## Uncharacterized sugar epimerase YhfK (yhfK), Bacillus subtilis

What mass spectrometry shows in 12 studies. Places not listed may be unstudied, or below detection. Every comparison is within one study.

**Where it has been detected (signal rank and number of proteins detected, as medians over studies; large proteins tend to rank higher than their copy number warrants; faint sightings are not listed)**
- spores and germinating cells [rank 100 of 1500 (1 study)]
- spores [rank 190 of 1300 (1 study)]
- pellicle biofilm [rank 560 of 2500 (1 study)]
- cultured cells [rank 460 of 1700 (8 studies, middle half 340 to 560)]

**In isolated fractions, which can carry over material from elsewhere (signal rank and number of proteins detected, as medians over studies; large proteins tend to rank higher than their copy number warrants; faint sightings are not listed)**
- cultured cells, soluble fraction [rank 440 of 1700 (1 study)]

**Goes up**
- 1 mM diamide for 1 h vs untreated control [cytosolic proteins of Bacillus subtilis 168 trp+ grown in Belitsky minimal medium]: 9.5× (n=3)
- 3% ethanol (60 min) vs untreated [Bacillus subtilis PY79 wild-type cells]: 8.6× (n=3)
- 3% ethanol (60 min) vs untreated, in stressosome deletion strain [Bacillus subtilis PY79 cells with clean deletion of rsbRA-rsbS and all other stressosome components]: 8.7× (n=3)
- 3% ethanol (60 min) vs untreated, in rsbRA/rsbS stop-codon strain [Bacillus subtilis PY79 cells with stop codons in rsbRA and rsbS and deletion of other stressosome components]: 6.9× (n=3)
- 15 min at 54 °C vs before heat shock, wild type [Bacillus subtilis cultures grown in LB medium at 37 °C]: 2.3× (n=3)
- 30 min at 54 °C vs before heat shock, wild type [Bacillus subtilis cultures grown in LB medium at 37 °C]: 2.9× (n=3)
- 60 min at 54 °C vs before heat shock, wild type [Bacillus subtilis cultures grown in LB medium at 37 °C]: 2.6× (n=3)
- 15 min at 54 °C vs before heat shock, ymcA deletion [Bacillus subtilis cultures grown in LB medium at 37 °C]: 3.5× (n=3); this study has 2 more such comparisons
- transition phase vs late exponential phase, ymcA deletion [Bacillus subtilis 168 cells grown in LB]: 1.8× (n=4)
- transition phase vs late exponential phase, (p)ppGpp0 mutant [Bacillus subtilis 168 cells grown in LB]: 3.3× (n=4)
- transition phase vs late exponential phase, (p)ppGpp0 ymcA double mutant [Bacillus subtilis 168 cells grown in LB]: 2× (n=4)